**Saccharomyces cerevisiae Thiosulfate sulfurtransferase RDL2, mitochondrial (RDL2) [Q08742]**

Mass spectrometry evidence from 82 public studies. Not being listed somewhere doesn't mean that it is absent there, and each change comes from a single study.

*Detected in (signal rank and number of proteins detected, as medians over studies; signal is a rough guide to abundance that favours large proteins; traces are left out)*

colonies [no. 770 of 2500 (1 study)]
meiotic cells [no. 830 of 2600 (1 study)]
cultured cells [no. 1000 of 3300 (66 studies, middle half 800 to 1300)]

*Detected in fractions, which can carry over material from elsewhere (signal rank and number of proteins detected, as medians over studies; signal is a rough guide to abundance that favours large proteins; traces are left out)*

cultured cells, mitochondria [no. 270 of 2700 (6 studies, 150 to 500)]
cultured cells, 3,000 g pellet [no. 330 of 3900 (1 study)]
cultured cells, 1,000 g pellet [no. 380 of 3900 (1 study)]
cultured cells, vacuoles [no. 320 of 2100 (1 study)]
cultured cells, nucleus [no. 590 of 3300 (1 study)]
cultured cells, 6,000 g pellet [no. 940 of 4000 (1 study)]

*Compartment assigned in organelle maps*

mitochondrion [yeast cells]

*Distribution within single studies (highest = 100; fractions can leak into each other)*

fractions of cultured cells: 30 kDa filter retentate 100, 50 kDa filter retentate 50, 100 kDa filter retentate 20
fractions of cultured cells: 3,000 g pellet 100, 1,000 g pellet 81, 6,000 g pellet 21

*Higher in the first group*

nitrogen limitation (C/N 30) vs carbon limitation, in Saccharomyces cerevisiae chemostat cultures at dilution rate 0.2 per hour: 1.9× (n=2)
nitrogen limitation (C/N 50) vs carbon limitation, in Saccharomyces cerevisiae chemostat cultures at dilution rate 0.2 per hour: 2.5× (n=2)
desiccated and rehydrated soluble fraction vs total lysate, in clarified lysate of Saccharomyces cerevisiae BY4742 cells from log-phase culture: 1.6× (n=3)
prior heat shock vs no heat shock, 1 h glucose starvation, in haploid Saccharomyces cerevisiae cells grown in SCD medium: 1.5× (n=4)

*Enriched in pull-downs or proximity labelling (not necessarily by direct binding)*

FLAG-tagged Jlp2 pull-down vs HA-tagged Jlp2 control, in anti-FLAG pull-downs from Saccharomyces cerevisiae cells: quantified only in Jlp2-FLAG (n=4)

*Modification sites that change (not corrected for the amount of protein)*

S14 phosphorylation (Q08742): nitrogen starvation vs exponential growth, wild type, in Saccharomyces cerevisiae wild-type cells grown in synthetic dextrose complete medium: 2× lower (n=6)
S17 phosphorylation (Q08742): nitrogen starvation vs exponential growth, wild type, in Saccharomyces cerevisiae wild-type cells grown in synthetic dextrose complete medium: 2.1× lower (n=6)
T19 phosphorylation (Q08742): nitrogen starvation vs exponential growth, wild type, in Saccharomyces cerevisiae wild-type cells grown in synthetic dextrose complete medium: 2.7× lower (n=6)